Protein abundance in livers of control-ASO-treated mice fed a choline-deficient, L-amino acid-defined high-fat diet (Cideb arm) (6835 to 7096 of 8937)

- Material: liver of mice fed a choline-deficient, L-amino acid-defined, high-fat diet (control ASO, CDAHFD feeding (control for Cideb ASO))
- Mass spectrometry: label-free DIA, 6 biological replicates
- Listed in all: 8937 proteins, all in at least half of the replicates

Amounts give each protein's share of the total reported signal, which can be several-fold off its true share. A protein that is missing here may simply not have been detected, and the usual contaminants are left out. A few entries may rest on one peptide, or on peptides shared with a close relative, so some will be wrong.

Vesicle transport protein GOT1A (Golt1a): 2.1 ppm; E3 ubiquitin-protein ligase MGRN1 (Mgrn1/Rnf157): 2.1 ppm; Rho GTPase activating protein 4 (Arhgap4): 2.1 ppm; [F-actin]-monooxygenase MICAL3 (Mical3): 2.1 ppm; Dynein light chain Tctex-type 1 (Dynlt1): 2.1 ppm; E3 ubiquitin-protein ligase ZFP91 (Zfp91): 2.1 ppm; Serine/threonine-protein kinase Sgk3 (Sgk3): 2.1 ppm; Telomerase Cajal body protein 1 (Wrap53): 2.1 ppm; EEF1A lysine methyltransferase 2 (Eef1akmt2): 2.1 ppm; Sialidase-3 (Neu3): 2.1 ppm; Zinc finger protein 444 (Zfp444): 2.1 ppm; Phosphoglycerate mutase 2 (Pgam2): 2.1 ppm, found in 4 of 6; Splicing factor Cactin (Cactin): 2.1 ppm; Polycystin-2 (Pkd2): 2.1 ppm; Protein spinster homolog 1 (Spns1): 2.1 ppm; Golgi membrane protein 1 (Golm1): 2.1 ppm; Ankyrin repeat and IBR domain-containing protein 1 (Ankib1): 2.1 ppm.
Serine/threonine-protein kinase LMTK2 (Lmtk2): 2.1 ppm; RING finger and SPRY domain-containing protein 1 (Rspry1): 2.1 ppm; Multiple myeloma tumor-associated protein 2 homolog (Mmtag2): 2.1 ppm; Centrosomal protein of 41 kDa (Cep41): 2.1 ppm; WD repeat domain-containing protein 83 (Wdr83): 2.1 ppm; Autophagy-related protein 101 (Atg101): 2.1 ppm; Coiled-coil domain-containing protein 88B (Ccdc88b): 2.1 ppm; Lysosomal cholesterol signaling protein (Gpr155): 2.1 ppm; Rho guanine nucleotide exchange factor 37 (Arhgef37): 2.1 ppm; Ig kappa chain V-III region PC 2154 (Igkv3-7): 2.1 ppm, found in 4 of 6; Protein FAM32A (Fam32a): 2.1 ppm; Complement C1q tumor necrosis factor-related protein 1 (C1qtnf1): 2.1 ppm; Ataxin-1 (Atxn1): 2 ppm; Cell division cycle protein 27 homolog (Cdc27): 2 ppm; Tsukushi (Tsku): 2 ppm; Phospholipase DDHD1 (Ddhd1): 2 ppm; Ribosomal protein S6 kinase delta-1 (Rps6kc1): 2 ppm.
P2X purinoceptor 7 (P2rx7): 2 ppm; Mammalian ependymin-related protein 1 (Epdr1): 2 ppm; Lysophospholipase D GDPD1 (Gdpd1): 2 ppm; PHD finger protein 20-like protein 1 (Phf20l1): 2 ppm; TRAF family member-associated NF-kappa-B activator (Tank): 2 ppm; DDB1- and CUL4-associated factor 6 (Dcaf6): 2 ppm; Cyclin-L2 (Ccnl2): 2 ppm; Roundabout homolog 1 (Robo1): 2 ppm; Gamma-synuclein (Sncg): 2 ppm, found in 5 of 6; Interferon-activable protein 203 (Ifi203): 2 ppm; Non-structural maintenance of chromosomes element 1 homolog (Nsmce1): 2 ppm; tRNA-specific adenosine deaminase 2 (Adat2): 2 ppm; Dysbindin domain-containing protein 2 (Dbndd2): 2 ppm; Solute carrier family 66 member 2 (Slc66a2): 2 ppm; Signal transducer and activator of transcription 5A (Stat5a): 2 ppm; Sorting nexin-11 (Snx11): 2 ppm; Lysine-specific demethylase 5A (Kdm5a): 2 ppm.
Protein FAM177A1 (Fam177a1): 2 ppm; Mitochondrial translation release factor in rescue (Mtrfr): 2 ppm; Anoctamin-1 (Ano1): 2 ppm; Zinc finger protein 512B (Zfp512b): 2 ppm; Vezatin (Vezt): 2 ppm; Interferon-stimulated gene 20 kDa protein (Isg20): 2 ppm; Leucine-zipper-like transcriptional regulator 1 (Lztr1): 2 ppm; Heat shock factor protein 1 (Hsf1): 2 ppm; Splicing regulatory glutamine/lysine-rich protein 1 (Srek1): 2 ppm; Intraflagellar transport protein 140 homolog (Ift140): 2 ppm, found in 5 of 6; Ral guanine nucleotide dissociation stimulator-like 2 (Rgl2): 2 ppm; Protein KRI1 homolog (Kri1): 2 ppm; Stromal cell-derived factor 1 (Cxcl12): 2 ppm, found in 5 of 6; Transcription initiation factor TFIID subunit 2 (Taf2): 2 ppm; Amyloid protein-binding protein 2 (Appbp2): 2 ppm; Estrogen receptor (Esr1): 2 ppm; Sulfotransferase 1E1 (Sult1e1): 2 ppm, found in 4 of 6.
Dual specificity mitogen-activated protein kinase kinase 5 (Map2k5): 2 ppm; Sorting nexin-14 (Snx14): 2 ppm; Asporin (Aspn): 2 ppm, found in 4 of 6; Coiled-coil domain-containing protein 91 (Ccdc91): 2 ppm; SH2 domain-containing protein 4A (Sh2d4a): 2 ppm; Phosphoprotein associated with glycosphingolipid-enriched microdomains 1 (Pag1): 2 ppm; Alpha/beta hydrolase domain-containing protein 17B (Abhd17b): 2 ppm; Interleukin-1 receptor-associated kinase 1 (Irak1): 2 ppm; Plexin-A4 (Plxna4): 2 ppm, found in 5 of 6; Sin3 histone deacetylase corepressor complex component SDS3 (Suds3): 2 ppm; Predicted gene, 55359 (Gm55359): 2 ppm; Alpha-mannosidase 2x (Man2a2): 2 ppm; Reelin (Reln): 2 ppm; Multiple epidermal growth factor-like domains protein 9 (Megf9): 2 ppm; Nesprin-3 (Syne3): 2 ppm; Plasma alpha-L-fucosidase (Fuca2): 2 ppm; NEDD4-like E3 ubiquitin-protein ligase WWP1 (Wwp1): 2 ppm.
Zinc finger MYM-type protein 4 (Zmym4): 2 ppm; Coiled-coil domain-containing protein 186 (Ccdc186): 2 ppm; Transcription factor E2F4 (E2f4): 2 ppm; Sorting nexin-13 (Snx13): 2 ppm; CAP-Gly domain-containing linker protein 2 (Clip2): 2 ppm; Eukaryotic translation initiation factor 4E transporter (Eif4enif1): 2 ppm; Insulin-like growth factor-binding protein 5 (Igfbp5): 2 ppm; Transmembrane protein 223 (Tmem223): 2 ppm, found in 4 of 6; Oxysterols receptor LXR-alpha (Nr1h3): 2 ppm; C-Maf-inducing protein (Cmip): 1.9 ppm; Tumor necrosis factor receptor superfamily member 1A (Tnfrsf1a): 1.9 ppm; Single-stranded DNA-binding protein 3 (Ssbp3/Ssbp2): 1.9 ppm; Mediator of RNA polymerase II transcription subunit 12 (Med12): 1.9 ppm; Sentrin-specific protease 7 (Senp7): 1.9 ppm; Rho guanine nucleotide exchange factor 17 (Arhgef17): 1.9 ppm; PRELI domain-containing protein 1, mitochondrial (Prelid1): 1.9 ppm; CWF19-like protein 2 (Cwf19l2): 1.9 ppm.
Zinc finger HIT domain-containing protein 2 (Znhit2): 1.9 ppm; Mitochondrial glutathione transporter SLC25A40 (Slc25a40): 1.9 ppm; N-terminal EF-hand calcium-binding protein 1 (Necab1): 1.9 ppm; Transcription initiation factor TFIID subunit 1 (Taf1): 1.9 ppm; Serine/threonine-protein kinase SIK2 (Sik2): 1.9 ppm; AT-rich interactive domain-containing protein 2 (Arid2): 1.9 ppm; Fibroblast growth factor receptor 4 (Fgfr4): 1.9 ppm; Thyroid transcription factor 1-associated protein 26 (Ccdc59): 1.9 ppm; RNA-binding protein 43 (Rbm43): 1.9 ppm; Neurobeachin-like protein 2 (Nbeal2): 1.9 ppm; Ligand of Numb protein X 2 (Lnx2): 1.9 ppm; Uncharacterized protein KIAA1143 homolog (Q8K039): 1.9 ppm; Chymotrypsinogen B (Ctrb1): 1.9 ppm, found in 4 of 6; Mediator of RNA polymerase II transcription subunit 22 (Med22): 1.9 ppm; EH domain-binding protein 1 (Ehbp1): 1.9 ppm; 5-taurinomethyluridine-[tRNA] synthase subunit GTPB3, mitochondrial (Gtpbp3): 1.9 ppm; DNA-directed RNA polymerase III subunit RPC5 (Polr3e): 1.9 ppm.
Receptor expression-enhancing protein 4 (Reep4): 1.9 ppm; NK-tumor recognition protein (Nktr): 1.9 ppm; Uncharacterized protein FAM241A (Fam241a): 1.9 ppm; Androgen-dependent TFPI-regulating protein (Adtrp): 1.9 ppm; NF-kappa-B-repressing factor (Nkrf): 1.9 ppm; Serine/arginine-rich splicing factor 2 (Srsf2): 1.9 ppm; Glypican-6 (Gpc6): 1.9 ppm; Splicing factor, arginine/serine-rich 19 (Scaf1): 1.9 ppm; E3 ubiquitin-protein ligase TRIM65 (Trim65): 1.9 ppm; PAN2-PAN3 deadenylation complex catalytic subunit Pan2 (Pan2): 1.9 ppm; U3 small nucleolar RNA-associated protein 25 homolog (Utp25): 1.9 ppm; Fibroblast growth factor receptor 2 (Fgfr2): 1.9 ppm; SPRY domain containing 3 (Spryd3): 1.9 ppm, found in 4 of 6; Trehalase (Treh): 1.9 ppm; Nonsense-mediated mRNA decay factor SMG9 (Smg9): 1.9 ppm; Ubiquitin carboxyl-terminal hydrolase BAP1 (Bap1): 1.9 ppm; GPI ethanolamine phosphate transferase 1 (Pign): 1.9 ppm.
tRNA-dihydrouridine(20a/20b) synthase [NAD(P)+]-like (Dus4l): 1.9 ppm; N-acetyltransferase family 8 member 7 (Nat8f7): 1.9 ppm, found in 5 of 6; Immunoglobulin kappa chain variable 9-120 (Igkv9-120): 1.9 ppm; Lysine-rich nucleolar protein 1 (Knop1): 1.9 ppm; Atrial natriuretic peptide receptor 2 (Npr2): 1.9 ppm; RWD domain-containing protein 2B (Rwdd2b): 1.9 ppm; 1-phosphatidylinositol 4,5-bisphosphate phosphodiesterase (Plcb4): 1.9 ppm; PI-PLC X domain-containing protein 2 (Plcxd2): 1.9 ppm; Bromodomain PHD finger transcription factor (Bptf): 1.9 ppm; Immunoglobulin heavy variable 6-6 (Ighv6-6): 1.9 ppm; DNA-binding protein SMUBP-2 (Ighmbp2): 1.9 ppm; Neurogenic locus notch homolog protein 1 (Notch1): 1.9 ppm; Leucine-rich repeat and WD repeat-containing protein 1 (LRWD1): 1.9 ppm; Cyclin-T2 (Ccnt2): 1.9 ppm; Very long chain fatty acid elongase 6 (Elovl6): 1.9 ppm; BLOC-3 complex member HPS4 (Hps4): 1.9 ppm; Pantothenate kinase 3 (Pank3): 1.9 ppm.
DNA-binding protein Rfx5 (Rfx5): 1.9 ppm; Tubulin beta-3 chain (Tubb3): 1.9 ppm; Immunoglobulin heavy variable 14-2 (Ighv14-2): 1.9 ppm; AP1AR (Ap1ar): 1.9 ppm; FYVE, RhoGEF and PH domain-containing protein 2 (Fgd2): 1.9 ppm; Krev interaction trapped protein 1 (Krit1): 1.9 ppm; Formin-like protein 3 (Fmnl3): 1.9 ppm; C-type lectin domain family 14 member A (Clec14a): 1.9 ppm; Nonsense-mediated mRNA decay factor SMG5 (Smg5): 1.9 ppm; Protein-arginine deiminase type-2 (Padi2): 1.9 ppm, found in 5 of 6; Multimerin-1 (Mmrn1): 1.9 ppm; Adrenocortical dysplasia protein (Acd): 1.9 ppm; Melanoregulin (Mreg): 1.9 ppm; Polyunsaturated fatty acid lipoxygenase ALOX15 (Alox15): 1.9 ppm; BRCA2-interacting transcriptional repressor EMSY (Emsy): 1.9 ppm; MAU2 chromatid cohesion factor homolog (Mau2): 1.9 ppm; Ran-binding protein 6 (Ranbp6): 1.9 ppm.
U6 snRNA phosphodiesterase 1 (Usb1): 1.9 ppm; Gamma-crystallin N (Crygn): 1.9 ppm; DnaJ homolog subfamily C member 17 (Dnajc17): 1.9 ppm; [Pyruvate dehydrogenase [acetyl-transferring]]-phosphatase 1, mitochondrial (Pdp1): 1.9 ppm; Cyclin-L1 (Ccnl1): 1.9 ppm; Lysosomal-trafficking regulator (Lyst): 1.9 ppm; Inter-alpha-trypsin inhibitor heavy chain H5 (Itih5): 1.9 ppm; Rho GTPase-activating protein 23 (Arhgap23): 1.9 ppm; Aryl hydrocarbon receptor nuclear translocator (Arnt): 1.9 ppm; IQ calmodulin-binding motif-containing protein 1 (Iqcb1): 1.9 ppm; Filamin A-interacting protein 1-like (Filip1l): 1.9 ppm; Zinc finger protein 771 (Znf771): 1.9 ppm; Transcription factor JunB (Junb): 1.9 ppm, found in 5 of 6; Pleckstrin homology domain-containing family O member 1 (Plekho1): 1.9 ppm; Small conductance calcium-activated potassium channel protein 2 (Kcnn2): 1.9 ppm; TERF1-interacting nuclear factor 2 (Tinf2): 1.9 ppm; G-protein coupled receptor 143 (Gpr143): 1.9 ppm.
Cryptochrome-2 (Cry2): 1.8 ppm; Syntaxin-11 (Stx11): 1.8 ppm; Rho GTPase-activating protein 6 (Arhgap6): 1.8 ppm; Septin-5 (Septin5): 1.8 ppm; Dual specificity protein phosphatase 6 (Dusp6): 1.8 ppm; Multiple C2 and transmembrane domain-containing protein 2 (Mctp2): 1.8 ppm, found in 5 of 6; M-phase phosphoprotein 8 (Mphosph8): 1.8 ppm; Carbohydrate sulfotransferase (Chst13): 1.8 ppm; Lysine-specific demethylase PHF2 (Phf2/Phf8): 1.8 ppm; Non-structural maintenance of chromosomes element 4 (Nsmce4a): 1.8 ppm; Mitogen-activated protein kinase kinase kinase kinase 3 (Map4k3/Map4k2): 1.8 ppm; Probable ribonuclease ZC3H12C (Zc3h12c): 1.8 ppm; Protein FAM193A (Fam193a): 1.8 ppm; Transcription intermediary factor 1-alpha (Trim24): 1.8 ppm; Katanin p60 ATPase-containing subunit A1 (Katna1): 1.8 ppm; Phospholipid-transporting ATPase ABCA3 (Abca3): 1.8 ppm; E3 ubiquitin-protein ligase RNF13 (Rnf13): 1.8 ppm.
Protein inscuteable homolog (Insc): 1.8 ppm; Calmodulin-regulated spectrin-associated protein 1 (Camsap1): 1.8 ppm; Neutral amino acid transporter A (Slc1a4): 1.8 ppm; AP-4 complex subunit beta-1 (Ap4b1): 1.8 ppm; G protein pathway suppressor 2 (Gps2): 1.8 ppm; Ubiquitin-related modifier 1 (Urm1): 1.8 ppm; Baculoviral IAP repeat-containing protein 1b (Naip2): 1.8 ppm; Neural cell adhesion molecule 1 (Ncam1): 1.8 ppm; RING finger protein unkempt homolog (Unk): 1.8 ppm; MAGE family member D2 (Maged2): 1.8 ppm; Battenin (Cln3): 1.8 ppm; Transmembrane and coiled-coil domains protein 2 (Tmcc2): 1.8 ppm; NADPH-dependent diflavin oxidoreductase 1 (Ndor1): 1.8 ppm; Cytochrome P450, family 4, subfamily a, polypeptide 31 (Cyp4a31): 1.8 ppm, found in 5 of 6; Kelch-like protein 42 (Klhl42): 1.8 ppm; Peripherin (Prph): 1.8 ppm; Complement factor H-related 2 (Cfhr2): 1.8 ppm.
Protein TMED8 (Tmed8): 1.8 ppm; Interferon-related developmental regulator 1 (Ifrd1): 1.8 ppm; Prolactin receptor (Prlr): 1.8 ppm; Zinc finger CCHC domain-containing protein 2 (Zcchc2): 1.8 ppm; Lymphocyte antigen 75 (Ly75): 1.8 ppm; Mast/stem cell growth factor receptor Kit (Kit): 1.8 ppm; GATOR1 complex protein DEPDC5 (Depdc5): 1.8 ppm; Protein C3orf33 homolog (Q8BN57): 1.8 ppm; Glucosaminyl-phosphatidylinositol-acyltransferase PIGW (Pigw): 1.8 ppm; 52 kDa repressor of the inhibitor of the protein kinase (Thap12): 1.8 ppm; Proprotein convertase subtilisin/kexin type 9 (Pcsk9): 1.8 ppm; Thyrotroph embryonic factor (Tef): 1.8 ppm; Mediator of RNA polymerase II transcription subunit 8 (Med8): 1.8 ppm; Microprocessor complex subunit DGCR8 (Dgcr8): 1.8 ppm; Insulin-like growth factor 2 mRNA-binding protein 2 (Igf2bp2): 1.8 ppm; Cdc42 effector protein 2 (Cdc42ep2): 1.8 ppm; FERM domain-containing protein 4A (Frmd4a): 1.8 ppm.
Krueppel-like factor 3 (Klf3): 1.8 ppm; Histone-lysine N-methyltransferase SETD1A (Setd1a): 1.8 ppm; 3222402P14Rik protein (Ppp2r3a): 1.8 ppm; ADP-ribosylation factor-like protein 6 (Arl6): 1.8 ppm; CREB-regulated transcription coactivator 3 (Crtc3): 1.8 ppm; Inactive ubiquitin thioesterase OTULINL (Otulinl): 1.8 ppm, found in 4 of 6; Uveal autoantigen with coiled-coil domains and ankyrin repeats (Uaca): 1.8 ppm; Apoptosis-associated speck-like protein containing a CARD (Pycard): 1.8 ppm; Zinc finger CCHC domain-containing protein 10 (Zcchc10): 1.8 ppm, found in 4 of 6; GAS2-like protein 1 (Gas2l1): 1.8 ppm; DNA-directed RNA polymerase I subunit RPA43 (Polr1f): 1.8 ppm; Sestrin-1 (Sesn1): 1.8 ppm; Transmembrane 6 superfamily member 2 (Tm6sf2): 1.8 ppm; ETS-related transcription factor Elf-1 (Elf1): 1.8 ppm; Ankyrin repeat domain-containing protein SOWAHB (Sowahb): 1.8 ppm; DNA-directed RNA polymerase III subunit RPC2 (Polr3b): 1.8 ppm; Cyclin-dependent kinase 2-interacting protein (Cinp): 1.8 ppm.
Non-SMC condensin I complex, subunit G (Ncapg): 1.8 ppm; Kelch repeat and BTB domain-containing protein 2 (Kbtbd2): 1.8 ppm; NACHT, LRR and PYD domains-containing protein 6 (Nlrp6): 1.8 ppm; Angiopoietin-related protein 6 (Angptl6/Angptl2): 1.8 ppm; Ig kappa chain V-III region 50S10.1 (P03977): 1.8 ppm, found in 5 of 6; Smoothelin (Smtn): 1.8 ppm; Diacylglycerol kinase delta (Dgkd): 1.8 ppm.